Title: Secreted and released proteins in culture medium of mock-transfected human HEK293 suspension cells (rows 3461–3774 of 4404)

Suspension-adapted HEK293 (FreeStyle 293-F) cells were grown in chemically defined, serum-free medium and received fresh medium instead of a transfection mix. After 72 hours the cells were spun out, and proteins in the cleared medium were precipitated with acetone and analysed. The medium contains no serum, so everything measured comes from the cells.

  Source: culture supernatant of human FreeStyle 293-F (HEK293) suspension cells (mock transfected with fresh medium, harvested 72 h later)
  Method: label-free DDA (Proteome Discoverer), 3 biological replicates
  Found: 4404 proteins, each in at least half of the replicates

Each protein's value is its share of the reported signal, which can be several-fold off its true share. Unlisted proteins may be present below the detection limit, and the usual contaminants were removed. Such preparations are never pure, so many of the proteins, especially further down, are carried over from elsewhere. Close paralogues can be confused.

HTT (Huntingtin) [P42858]: 4.7 ppm; POLR2C (DNA-directed RNA polymerase II subunit RPB3) [P19387]: 4.7 ppm; GLB1L2 (Beta-galactosidase-1-like protein 2) [Q8IW92]: 4.7 ppm; METTL9 (Protein-L-histidine N-pros-methyltransferase) [Q9H1A3]: 4.7 ppm; NUDT2 (Bis(5'-nucleosyl)-tetraphosphatase [asymmetrical]) [P50583]: 4.7 ppm; EPHB2 (Receptor protein-tyrosine kinase) [B1AKC9]: 4.7 ppm; GTF3C5 (General transcription factor 3C polypeptide 5) [Q9Y5Q8]: 4.7 ppm; TRAPPC2B (Trafficking protein particle complex subunit 2B) [P0DI82]: 4.7 ppm; SRGAP2 (SLIT-ROBO Rho GTPase-activating protein 2) [O75044]: 4.7 ppm; PRKAB1 (5'-AMP-activated protein kinase subunit beta-1) [Q9Y478]: 4.6 ppm; SH2D4A (SH2 domain-containing protein 4A) [Q9H788]: 4.6 ppm; ZCCHC8 (Zinc finger CCHC domain-containing protein 8) [Q6NZY4]: 4.6 ppm, detected in 2 of 3; TM9SF3 (Transmembrane 9 superfamily member 3) [Q9HD45]: 4.6 ppm; PAIP2 (Polyadenylate-binding protein-interacting protein 2) [Q9BPZ3]: 4.6 ppm; SP1 (Transcription factor Sp1) [P08047]: 4.6 ppm; QRICH1 (Transcriptional regulator QRICH1) [Q2TAL8]: 4.6 ppm; MED18 (Mediator of RNA polymerase II transcription subunit 18) [Q9BUE0]: 4.6 ppm.
SRP19 (Signal recognition particle 19 kDa protein) [P09132]: 4.6 ppm; CDKN2AIP (CDKN2A-interacting protein) [Q9NXV6]: 4.6 ppm; ENY2 (Transcription and mRNA export factor ENY2) [Q9NPA8]: 4.6 ppm; GCC2 (GRIP and coiled-coil domain-containing protein 2) [Q8IWJ2]: 4.6 ppm; PON2 (Paraoxonase 2, isoform CRA_a) [A0A0J9YXF2]: 4.5 ppm; TFB1M (Dimethyladenosine transferase 1, mitochondrial) [Q8WVM0]: 4.5 ppm; PDPK1 (3-phosphoinositide-dependent protein kinase 1) [O15530]: 4.5 ppm; ARHGEF1 (Rho guanine nucleotide exchange factor 1) [Q92888]: 4.5 ppm; METTL2A (tRNA N(3)-cytidine methyltransferase METTL2A) [Q96IZ6]: 4.5 ppm; ARMC1 (Armadillo repeat-containing protein 1) [Q9NVT9]: 4.5 ppm; YJU2 (Splicing factor YJU2) [Q9BW85]: 4.5 ppm; STX8 (Syntaxin-8) [Q9UNK0]: 4.5 ppm, detected in 2 of 3; MRPL39 (Large ribosomal subunit protein mL39) [Q9NYK5]: 4.5 ppm; MDP1 (Magnesium-dependent phosphatase 1) [Q86V88]: 4.5 ppm; POLE (DNA polymerase epsilon catalytic subunit A) [Q07864]: 4.5 ppm; ATG5 (Autophagy protein 5) [Q9H1Y0]: 4.5 ppm; TTC19 (Tetratricopeptide repeat protein 19, mitochondrial) [Q6DKK2]: 4.5 ppm.
DCP1A (mRNA-decapping enzyme 1A) [Q9NPI6]: 4.5 ppm; CIAO2B (Cytosolic iron-sulfur assembly component 2B) [Q9Y3D0]: 4.5 ppm; KIF2C (Kinesin-like protein KIF2C) [Q99661]: 4.5 ppm, detected in 2 of 3; GHITM (Growth hormone-inducible transmembrane protein) [Q9H3K2]: 4.4 ppm; PNISR (Arginine/serine-rich protein PNISR) [Q8TF01]: 4.4 ppm; SEC62 (Translocation protein SEC62) [Q99442]: 4.4 ppm; NELFE (Negative elongation factor E) [P18615]: 4.4 ppm; MRTFA (Myocardin-related transcription factor A) [A0A499FIJ6]: 4.4 ppm, detected in 2 of 3; BUD23 (18S rRNA (guanine-N(7))-methyltransferase) [O43709]: 4.4 ppm; RASA1 (Ras GTPase-activating protein 1) [P20936]: 4.4 ppm; MPRIP (Myosin phosphatase Rho-interacting protein) [A0A494BZV2]: 4.4 ppm; ARHGAP18 (Rho GTPase-activating protein 18) [Q8N392]: 4.4 ppm; USP16 (Ubiquitin carboxyl-terminal hydrolase 16) [Q9Y5T5]: 4.4 ppm; MRPS14 (Small ribosomal subunit protein uS14m) [O60783]: 4.4 ppm, detected in 2 of 3; LAMP2 (Lysosome-associated membrane glycoprotein 2) [P13473]: 4.4 ppm; TOE1 (Target of EGR1 protein 1) [Q96GM8]: 4.4 ppm; SARS2 (Seryl-tRNA synthetase) [M0QWZ7]: 4.3 ppm.
STOM (Stomatin) [P27105]: 4.3 ppm; NUDT12 (NAD-capped RNA hydrolase NUDT12) [Q9BQG2]: 4.3 ppm; UPF3B (Regulator of nonsense transcripts 3B) [Q9BZI7]: 4.3 ppm; CDC123 (Translation initiation factor eIF2 assembly protein) [O75794]: 4.3 ppm; CRTAC1 (Cartilage acidic protein 1) [Q9NQ79]: 4.3 ppm; CMC2 (COX assembly mitochondrial protein 2 homolog) [Q9NRP2]: 4.3 ppm; PABIR2 (PABIR family member 2) [Q7Z309]: 4.3 ppm; NELFA (Negative elongation factor A) [A0A0C4DFX9]: 4.3 ppm; UBL7 (Ubiquitin-like protein 7) [H3BV23]: 4.3 ppm; NAPG (Gamma-soluble NSF attachment protein) [Q99747]: 4.3 ppm; ISOC2 (Isochorismatase domain-containing protein 2) [Q96AB3]: 4.3 ppm; DNAH17 (Dynein axonemal heavy chain 17) [Q9UFH2]: 4.3 ppm; TTC33 (Tetratricopeptide repeat protein 33) [Q6PID6]: 4.3 ppm; COMMD4 (COMM domain-containing protein 4) [Q9H0A8]: 4.3 ppm; SLC44A2 (Choline transporter-like protein 2) [Q8IWA5]: 4.3 ppm; RMND5A (E3 ubiquitin-protein transferase RMND5A) [Q9H871]: 4.3 ppm; MACROD1 (ADP-ribose glycohydrolase MACROD1) [Q9BQ69]: 4.3 ppm.
EFNB2 (Ephrin-B2) [P52799]: 4.3 ppm; ORC4 (Origin recognition complex subunit 4) [O43929]: 4.3 ppm; ARMCX3 (Armadillo repeat-containing X-linked protein 3) [Q9UH62]: 4.3 ppm; NDUFA12 (NADH dehydrogenase [ubiquinone] 1 alpha subcomplex subunit 12) [Q9UI09]: 4.3 ppm; NHERF2 (Na(+)/H(+) exchange regulatory cofactor NHE-RF2) [Q15599]: 4.2 ppm; LSM5 (U6 snRNA-associated Sm-like protein LSm5) [Q9Y4Y9]: 4.2 ppm; USP48 (Ubiquitin carboxyl-terminal hydrolase 48) [Q86UV5]: 4.2 ppm; CKAP2 (Cytoskeleton-associated protein 2) [Q8WWK9]: 4.2 ppm; RBM33 (RNA-binding protein 33) [Q96EV2]: 4.2 ppm; SNAPIN (SNARE-associated protein Snapin) [O95295]: 4.2 ppm; NIBAN1 (Protein Niban 1) [Q9BZQ8]: 4.2 ppm; TTC27 (Tetratricopeptide repeat protein 27) [Q6P3X3]: 4.2 ppm; ANKHD1 (Ankyrin repeat and KH domain-containing protein 1) [Q8IWZ3]: 4.2 ppm; DDB2 (DNA damage-binding protein 2) [Q92466]: 4.2 ppm; INTS2 (Integrator complex subunit 2) [J3KMZ7]: 4.2 ppm; MIEN1 (Migration and invasion enhancer 1) [Q9BRT3]: 4.2 ppm; MOB3A (MOB kinase activator 3A) [Q96BX8]: 4.2 ppm.
IDH3G (Isocitrate dehydrogenase [NAD] subunit gamma, mitochondrial) [P51553]: 4.2 ppm; FAM91A1 (Protein FAM91A1) [Q658Y4]: 4.2 ppm; CTU2 (Cytoplasmic tRNA 2-thiolation protein 2) [H3BSW6]: 4.2 ppm; VTI1B (Vesicle transport through interaction with t-SNAREs homolog 1B) [Q9UEU0]: 4.1 ppm; CFAP36 (Cilia- and flagella-associated protein 36) [Q96G28]: 4.1 ppm; TRIM32 (E3 ubiquitin-protein ligase TRIM32) [Q5JVY0]: 4.1 ppm; ALDH6A1 (Methylmalonate-semialdehyde/malonate-semialdehyde dehydrogenase [acylating], mitochondrial) [Q02252]: 4.1 ppm, detected in 2 of 3; WDTC1 (WD and tetratricopeptide repeats protein 1) [Q8N5D0]: 4.1 ppm; PRTFDC1 (Phosphoribosyltransferase domain-containing protein 1) [Q9NRG1]: 4.1 ppm; TPM1 (Tropomyosin 1 (Alpha), isoform CRA_m) [H7BYY1]: 4.1 ppm; FAHD1 (Oxaloacetate tautomerase FAHD1, mitochondrial) [Q6P587]: 4.1 ppm; POGZ (Pogo transposable element with ZNF domain) [Q7Z3K3]: 4.1 ppm; A0A3B3ITX4 (Uncharacterized protein): 4.1 ppm, detected in 2 of 3; PPP4R1 (Serine/threonine-protein phosphatase 4 regulatory subunit 1) [Q8TF05]: 4.1 ppm; OTUD6B (Deubiquitinase OTUD6B) [Q8N6M0]: 4.1 ppm; ASDURF (ASNSD1 upstream open reading frame protein) [L0R819]: 4.1 ppm; IWS1 (Protein IWS1 homolog) [Q96ST2]: 4 ppm.
C12orf43 (Protein CUSTOS) [F5H7W8]: 4 ppm; STRIP1 (Striatin-interacting protein 1) [Q5VSL9]: 4 ppm; STK3 (Serine/threonine-protein kinase 3) [Q13188]: 4 ppm; RNF14 (E3 ubiquitin-protein ligase RNF14) [Q9UBS8]: 4 ppm; ACOT9 (Acyl-coenzyme A thioesterase 9, mitochondrial) [Q9Y305]: 4 ppm, detected in 2 of 3; TTC39C (Tetratricopeptide repeat protein 39C) [Q8N584]: 4 ppm; HDGFL3 (Hepatoma-derived growth factor-related protein 3) [Q9Y3E1]: 4 ppm, detected in 2 of 3; MIA3 (Transport and Golgi organization protein 1 homolog) [Q5JRA6]: 4 ppm, detected in 2 of 3; UHRF1 (E3 ubiquitin-protein ligase UHRF1) [Q96T88]: 4 ppm; PRKG1 (cGMP-dependent protein kinase 1) [Q13976]: 4 ppm; CHURC1-FNTB (Protein farnesyltransferase subunit beta) [B4DL54]: 4 ppm; NIPSNAP2 (Protein NipSnap homolog 2) [O75323]: 4 ppm; GGA3 (ADP-ribosylation factor-binding protein GGA3) [Q9NZ52]: 4 ppm; H1-0 (Histone H1.0) [P07305]: 4 ppm; FARS2 (Phenylalanyl-tRNA synthetase) [A0A3B3ITR6]: 3.9 ppm; BLOC1S2 (Biogenesis of lysosome-related organelles complex 1 subunit 2) [Q6QNY1]: 3.9 ppm; MALT1 (Mucosa-associated lymphoid tissue lymphoma translocation protein 1) [Q9UDY8]: 3.9 ppm, detected in 2 of 3.
MRPL51 (Large ribosomal subunit protein mL51) [Q4U2R6]: 3.9 ppm; ZFYVE19 (Abscission/NoCut checkpoint regulator) [H3BRM1]: 3.9 ppm; DNAJB6 (DnaJ homolog subfamily B member 6) [E9PH18]: 3.9 ppm; CARMIL1 (F-actin-uncapping protein LRRC16A) [Q5VZK9]: 3.9 ppm; NKTR (NK-tumor recognition protein) [P30414]: 3.9 ppm; ZNF24 (Zinc finger protein 24) [P17028]: 3.9 ppm; BCS1L (Mitochondrial chaperone BCS1) [Q9Y276]: 3.9 ppm; FKBP15 (FK506-binding protein 15) [Q5T1M5]: 3.9 ppm; ATG16L1 (Autophagy-related protein 16-1) [E7EVC7]: 3.9 ppm; TBL2 (Transducin beta-like protein 2) [Q9Y4P3]: 3.9 ppm; CCNH (Cyclin-H) [D6RG18]: 3.9 ppm, detected in 2 of 3; TDP2 (Tyrosyl-DNA phosphodiesterase 2) [O95551]: 3.8 ppm; CASP8 (Caspase-8) [Q14790]: 3.8 ppm; UNK (RING finger protein unkempt homolog) [Q9C0B0]: 3.8 ppm; KIF4A (Chromosome-associated kinesin KIF4A) [O95239]: 3.8 ppm; GNPAT (Dihydroxyacetone phosphate acyltransferase) [O15228]: 3.8 ppm; LMCD1 (LIM and cysteine-rich domains protein 1) [Q9NZU5]: 3.8 ppm.
TIMMDC1 (Complex I assembly factor TIMMDC1, mitochondrial) [Q9NPL8]: 3.8 ppm; TOMM40 (Mitochondrial import receptor subunit TOM40 homolog) [O96008]: 3.8 ppm; ISY1 (Pre-mRNA-splicing factor ISY1 homolog) [Q9ULR0]: 3.8 ppm; CXorf38 (Uncharacterized protein CXorf38) [Q8TB03]: 3.8 ppm; GYG2 (Glycogenin-2) [A0A1W2PQ75]: 3.8 ppm; GNB4 (Guanine nucleotide-binding protein subunit beta-4) [Q9HAV0]: 3.8 ppm; SNX4 (Sorting nexin-4) [O95219]: 3.8 ppm; NOL10 (Nucleolar protein 10) [Q9BSC4]: 3.8 ppm; RFK (Riboflavin kinase) [Q969G6]: 3.8 ppm; GATD1 (Glutamine amidotransferase-like class 1 domain-containing protein 1) [Q8NB37]: 3.8 ppm; GPLD1 (Phosphatidylinositol-glycan-specific phospholipase D) [P80108]: 3.8 ppm; LENG1 (Leukocyte receptor cluster member 1) [Q96BZ8]: 3.8 ppm; KIF5C (Kinesin heavy chain isoform 5C) [O60282]: 3.7 ppm; MAP1A (Microtubule-associated protein 1A) [E9PGC8]: 3.7 ppm; CNPY3 (Protein canopy homolog 3) [Q9BT09]: 3.7 ppm; FAM177A1 (Protein FAM177A1) [G3V583]: 3.7 ppm, detected in 2 of 3; ZCRB1 (Zinc finger CCHC-type and RNA-binding motif-containing protein 1) [Q8TBF4]: 3.7 ppm.
CCDC97 (Coiled-coil domain-containing protein 97) [Q96F63]: 3.7 ppm, detected in 2 of 3; SLC27A4 (Long-chain fatty acid transport protein 4) [Q6P1M0]: 3.7 ppm; MAN2B1 (Lysosomal alpha-mannosidase) [O00754]: 3.7 ppm; TAF5 (Transcription initiation factor TFIID subunit 5) [Q15542]: 3.7 ppm; EFNA1 (Ephrin-A1) [P20827]: 3.7 ppm; CTR9 (RNA polymerase-associated protein CTR9 homolog) [Q6PD62]: 3.7 ppm; CHGA (Chromogranin-A) [P10645]: 3.7 ppm; RNF7 (RING-box protein 2) [Q9UBF6]: 3.7 ppm; UBE4B (Ubiquitin conjugation factor E4 B) [O95155]: 3.7 ppm; GOLPH3L (Golgi phosphoprotein 3-like) [Q9H4A5]: 3.7 ppm; FNBP4 (Formin-binding protein 4) [Q8N3X1]: 3.7 ppm; MED6 (Mediator of RNA polymerase II transcription subunit 6) [G3V4A5]: 3.7 ppm, detected in 2 of 3; NADK2 (NAD kinase 2, mitochondrial) [Q4G0N4]: 3.7 ppm; RIOK2 (Serine/threonine-protein kinase RIO2) [Q9BVS4]: 3.7 ppm; DYM (Dymeclin) [Q7RTS9]: 3.7 ppm; SCARB2 (Lysosome membrane protein 2) [A0A1W2PPU6]: 3.7 ppm; ATP6V1G1 (V-type proton ATPase subunit G 1) [O75348]: 3.7 ppm.
FAM118B (Protein FAM118B) [Q9BPY3]: 3.7 ppm; CTU1 (Cytoplasmic tRNA 2-thiolation protein 1) [Q7Z7A3]: 3.7 ppm; VPS36 (Vacuolar protein-sorting-associated protein 36) [Q86VN1]: 3.7 ppm; CCNT1 (Cyclin-T1) [O60563]: 3.6 ppm; EPHA2 (Ephrin type-A receptor 2) [P29317]: 3.6 ppm; OLFML3 (Olfactomedin-like protein 3) [B4DNG0]: 3.6 ppm; CXADR (Coxsackievirus and adenovirus receptor) [P78310]: 3.6 ppm; PDRG1 (p53 and DNA damage-regulated protein 1) [Q9NUG6]: 3.6 ppm; TMX3 (Protein disulfide-isomerase TMX3) [Q96JJ7]: 3.6 ppm; INTS3 (Integrator complex subunit 3) [Q68E01]: 3.6 ppm, detected in 2 of 3; MIPEP (Mitochondrial intermediate peptidase) [Q99797]: 3.6 ppm; EXOC5 (Exocyst complex component 5) [O00471]: 3.6 ppm; ABCB7 (Iron-sulfur clusters transporter ABCB7, mitochondrial) [O75027]: 3.6 ppm; BUB1B (Mitotic checkpoint serine/threonine-protein kinase BUB1 beta) [O60566]: 3.6 ppm; ULK3 (Serine/threonine-protein kinase ULK3) [Q6PHR2]: 3.6 ppm; SUMF2 (Inactive C-alpha-formylglycine-generating enzyme 2) [Q8NBJ7]: 3.6 ppm; EPHA5 (Receptor protein-tyrosine kinase) [F8W9W0]: 3.6 ppm.
MRPL53 (Large ribosomal subunit protein mL53) [Q96EL3]: 3.6 ppm, detected in 2 of 3; NDUFB5 (NADH dehydrogenase [ubiquinone] 1 beta subcomplex subunit 5, mitochondrial) [O43674]: 3.6 ppm; NSRP1 (Coiled-coil domain-containing protein 55) [A0A024QZ33]: 3.6 ppm; TMED9 (Transmembrane emp24 domain-containing protein 9) [Q9BVK6]: 3.6 ppm; GEMIN4 (Gem-associated protein 4) [I3L2C7]: 3.6 ppm; GOLGA7 (Golgin subfamily A member 7) [Q7Z5G4]: 3.6 ppm; USP13 (Ubiquitin carboxyl-terminal hydrolase 13) [Q92995]: 3.6 ppm; CNOT11 (CCR4-NOT transcription complex subunit 11) [Q9UKZ1]: 3.6 ppm; ALDH3A2 (Aldehyde dehydrogenase family 3 member A2) [P51648]: 3.6 ppm; CAMK2G (Calcium/calmodulin-dependent protein kinase) [Q8WU40]: 3.6 ppm; CRIPT (Cysteine-rich PDZ-binding protein) [Q9P021]: 3.5 ppm; SLFN11 (Schlafen family member 11) [Q7Z7L1]: 3.5 ppm; THOC6 (THO complex subunit 6) [Q86W42]: 3.5 ppm; PIP5K1A (Phosphatidylinositol 4-phosphate 5-kinase type-1 alpha) [A6PW57]: 3.5 ppm; PI4K2A (Phosphatidylinositol 4-kinase type 2-alpha) [Q9BTU6]: 3.5 ppm; SETD1A (Histone-lysine N-methyltransferase SETD1A) [O15047]: 3.5 ppm, detected in 2 of 3; PCYOX1 (Prenylcysteine oxidase 1) [Q9UHG3]: 3.5 ppm.
WDCP (WD repeat and coiled-coil-containing protein) [Q9H6R7]: 3.5 ppm; SUGP2 (SURP and G-patch domain-containing protein 2) [Q8IX01]: 3.5 ppm; USP19 (Ubiquitin carboxyl-terminal hydrolase 19) [O94966]: 3.5 ppm, detected in 2 of 3; ZMPSTE24 (CAAX prenyl protease 1 homolog) [O75844]: 3.5 ppm; FECH (Ferrochelatase, mitochondrial) [P22830]: 3.5 ppm, detected in 2 of 3; ZEB1 (Zinc finger E-box-binding homeobox 1) [P37275]: 3.5 ppm; TRAPPC5 (Trafficking protein particle complex subunit 5) [Q8IUR0]: 3.5 ppm; SURF6 (Surfeit locus protein 6) [O75683]: 3.5 ppm; HELLS (Lymphoid-specific helicase) [Q9NRZ9]: 3.4 ppm; DVL2 (Segment polarity protein dishevelled homolog DVL-2) [O14641]: 3.4 ppm; CDK7 (Cell division protein kinase 7) [D6R9G1]: 3.4 ppm; TRAPPC1 (Trafficking protein particle complex subunit 1) [Q9Y5R8]: 3.4 ppm; RALGAPA1 (Ral GTPase-activating protein subunit alpha-1) [A0A1B0GUI1]: 3.4 ppm; PML (Protein PML) [P29590]: 3.4 ppm; PNKP (Bifunctional polynucleotide phosphatase/kinase) [Q96T60]: 3.4 ppm; KIF3A (Kinesin-like protein KIF3A) [Q9Y496]: 3.4 ppm; ANAPC10 (Anaphase-promoting complex subunit 10) [Q9UM13]: 3.4 ppm.
FKBP8 (Peptidyl-prolyl cis-trans isomerase FKBP8) [Q14318]: 3.4 ppm; MAP4K5 (Mitogen-activated protein kinase kinase kinase kinase 5) [Q9Y4K4]: 3.4 ppm; HMGCR (3-hydroxy-3-methylglutaryl-coenzyme A reductase) [P04035]: 3.4 ppm; DRAXIN (Draxin) [Q8NBI3]: 3.4 ppm; M6PR (Cation-dependent mannose-6-phosphate receptor) [P20645]: 3.4 ppm; DDX52 (Probable ATP-dependent RNA helicase DDX52) [Q9Y2R4]: 3.4 ppm; LSS (Lanosterol synthase) [P48449]: 3.4 ppm; TPM2 (Tropomyosin beta chain) [Q5TCU3]: 3.3 ppm; ZNF512 (Zinc finger protein 512) [Q96ME7]: 3.3 ppm; RPP38 (Ribonuclease P protein subunit p38) [P78345]: 3.3 ppm; SIRT5 (NAD-dependent protein deacylase sirtuin-5, mitochondrial) [Q9NXA8]: 3.3 ppm; MRPS34 (28S ribosomal protein S34, mitochondrial) [C9JJ19]: 3.3 ppm; PRMT6 (Protein arginine N-methyltransferase 6) [Q96LA8]: 3.3 ppm; SCAF1 (Splicing factor, arginine/serine-rich 19) [Q9H7N4]: 3.3 ppm; DCP1B (mRNA-decapping enzyme 1B) [Q8IZD4]: 3.3 ppm; AKAP17A (A-kinase anchor protein 17A) [Q02040]: 3.3 ppm; COG5 (Conserved oligomeric Golgi complex subunit 5) [Q9UP83]: 3.3 ppm.
GNB1L (Guanine nucleotide-binding protein subunit beta-like protein 1) [Q9BYB4]: 3.3 ppm; MTMR2 (Phosphatidylinositol-3,5-bisphosphate 3-phosphatase MTMR2) [Q13614]: 3.3 ppm; MTMR9 (Myotubularin-related protein 9) [Q96QG7]: 3.3 ppm; AKAP9 (A-kinase anchor protein 9) [A0A0A0MRF6]: 3.3 ppm, detected in 2 of 3; INTS13 (Integrator complex subunit 13) [Q9NVM9]: 3.3 ppm; AQR (RNA helicase aquarius) [O60306]: 3.3 ppm; NUDT16L1 (Tudor-interacting repair regulator protein) [K7EIN2]: 3.3 ppm; UBE2C (Ubiquitin-conjugating enzyme E2 C) [O00762]: 3.3 ppm; GTSE1 (G2 and S phase-expressed protein 1) [Q9NYZ3]: 3.3 ppm; TMEM263 (Transmembrane protein 263) [Q8WUH6]: 3.2 ppm; FANCD2 (Fanconi anemia group D2 protein) [Q9BXW9]: 3.2 ppm, detected in 2 of 3; TSEN15 (tRNA-splicing endonuclease subunit Sen15) [E9PPN1]: 3.2 ppm; NDUFB6 (Complex I-B17) [A0A087WZX2]: 3.2 ppm; GTF2B (Transcription initiation factor IIB) [Q00403]: 3.2 ppm; SYNGR2 (Synaptogyrin-2) [K7ELS8]: 3.2 ppm; SETDB1 (Histone-lysine N-methyltransferase SETDB1) [Q15047]: 3.2 ppm; AAGAB (Alpha- and gamma-adaptin-binding protein p34) [Q6PD74]: 3.2 ppm.
MRPS28 (28S ribosomal protein S28, mitochondrial) [H7C5V3]: 3.2 ppm, detected in 2 of 3; TTI1 (TELO2-interacting protein 1 homolog) [O43156]: 3.2 ppm; GALNT4 (Polypeptide N-acetylgalactosaminyltransferase 4) [Q8N4A0]: 3.2 ppm; VPS18 (Vacuolar protein sorting-associated protein 18 homolog) [Q9P253]: 3.2 ppm; RUFY1 (RUN and FYVE domain-containing protein 1) [Q96T51]: 3.2 ppm; GPN3 (GPN-loop GTPase 3) [Q9UHW5]: 3.2 ppm; SLC25A12 (Electrogenic aspartate/glutamate antiporter SLC25A12, mitochondrial) [O75746]: 3.2 ppm; RNASEH2C (Ribonuclease H2 subunit C) [E9PN81]: 3.1 ppm; MED20 (Mediator of RNA polymerase II transcription subunit 20) [Q9H944]: 3.1 ppm; PNO1 (RNA-binding protein PNO1) [Q9NRX1]: 3.1 ppm; ARSA (Arylsulfatase A) [P15289]: 3.1 ppm; SLIRP (SRA stem-loop-interacting RNA-binding protein, mitochondrial) [Q9GZT3]: 3.1 ppm, detected in 2 of 3; POLR3A (DNA-directed RNA polymerase III subunit RPC1) [O14802]: 3.1 ppm, detected in 2 of 3; MTCH2 (Mitochondrial carrier homolog 2) [Q9Y6C9]: 3.1 ppm, detected in 2 of 3; MRPS7 (Small ribosomal subunit protein uS7m) [Q9Y2R9]: 3.1 ppm; NDUFA9 (NADH dehydrogenase [ubiquinone] 1 alpha subcomplex subunit 9, mitochondrial) [Q16795]: 3.1 ppm, detected in 2 of 3; GNL3L (Guanine nucleotide binding protein-like 3 (Nucleolar)-like, isoform CRA_b) [A0A6I8PS19]: 3 ppm, detected in 2 of 3.
COMMD1 (COMM domain-containing protein 1) [Q8N668]: 3 ppm; LAS1L (Ribosomal biogenesis protein LAS1L) [Q9Y4W2]: 3 ppm; LONP2 (Lon protease homolog 2, peroxisomal) [Q86WA8]: 3 ppm; TOX4 (TOX high mobility group box family member 4) [O94842]: 3 ppm; PTPRD (Receptor-type tyrosine-protein phosphatase delta) [P23468]: 3 ppm, detected in 2 of 3; FAM234A (Protein FAM234A) [Q9H0X4]: 3 ppm, detected in 2 of 3; ATG12 (Ubiquitin-like protein ATG12) [O94817]: 3 ppm; LRRC1 (Leucine-rich repeat-containing protein 1) [Q9BTT6]: 3 ppm, detected in 2 of 3; UTP3 (Something about silencing protein 10) [Q9NQZ2]: 3 ppm; COIL (Coilin) [P38432]: 3 ppm; HS1BP3 (HCLS1-binding protein 3) [Q53T59]: 3 ppm; UBE2J1 (Ubiquitin-conjugating enzyme E2 J1) [Q9Y385]: 3 ppm; MORF4L1 (Mortality factor 4-like protein 1) [H0YMJ0]: 3 ppm; THOC1 (THO complex subunit 1) [Q96FV9]: 3 ppm; SFSWAP (Splicing factor, suppressor of white-apricot homolog) [Q12872]: 3 ppm; CHAMP1 (Chromosome alignment-maintaining phosphoprotein 1) [Q96JM3]: 3 ppm; OSBPL3 (Oxysterol-binding protein-related protein 3) [Q9H4L5]: 2.9 ppm.
TAF7 (Transcription initiation factor TFIID subunit 7) [Q15545]: 2.9 ppm; ATAD3B (ATPase family AAA domain-containing protein 3B) [Q5T9A4]: 2.9 ppm; SEPHS2 (Selenide, water dikinase 2) [Q99611]: 2.9 ppm; NME7 (Nucleoside diphosphate kinase homolog 7) [Q9Y5B8]: 2.9 ppm; CTCF (Transcriptional repressor CTCF) [A0A2R8Y595]: 2.9 ppm; NT5C3A (5'-nucleotidase) [X6RM59]: 2.9 ppm; BUD13 (BUD13 homolog) [Q9BRD0]: 2.9 ppm; CRNKL1 (Crooked neck-like protein 1) [Q9BZJ0]: 2.9 ppm; FAM162A (Protein FAM162A) [F8W7Q4]: 2.9 ppm, detected in 2 of 3; SACM1L (Phosphatidylinositol-3-phosphatase SAC1) [A0A5F9ZHN7]: 2.9 ppm, detected in 2 of 3; SLC31A1 (High affinity copper uptake protein 1) [O15431]: 2.9 ppm; RAB11FIP5 (Rab11 family-interacting protein 5) [A0A1B0GTL5]: 2.9 ppm, detected in 2 of 3; ESF1 (ESF1 homolog) [Q9H501]: 2.9 ppm, detected in 2 of 3; TOMM22 (Mitochondrial import receptor subunit TOM22 homolog) [Q9NS69]: 2.9 ppm; BAZ1A (Bromodomain adjacent to zinc finger domain protein 1A) [Q9NRL2]: 2.9 ppm, detected in 2 of 3; BLOC1S4 (Biogenesis of lysosome-related organelles complex 1 subunit 4) [Q9NUP1]: 2.9 ppm; TSEN34 (tRNA-intron lyase) [A0A0G2JNK5]: 2.8 ppm.
ZNF330 (Zinc finger protein 330) [Q9Y3S2]: 2.8 ppm; PCF11 (Pre-mRNA cleavage complex 2 protein Pcf11) [E9PKN0]: 2.8 ppm; NUSAP1 (Nucleolar and spindle-associated protein 1) [Q9BXS6]: 2.8 ppm; NUBP2 (Cytosolic Fe-S cluster assembly factor NUBP2) [Q9Y5Y2]: 2.8 ppm; FPGT (Fucose-1-phosphate guanylyltransferase) [O14772]: 2.8 ppm; RBFOX2 (RNA binding protein fox-1 homolog 2) [O43251]: 2.8 ppm; CRBN (Protein cereblon) [Q96SW2]: 2.8 ppm; OSBPL8 (Oxysterol-binding protein-related protein 8) [Q9BZF1]: 2.8 ppm.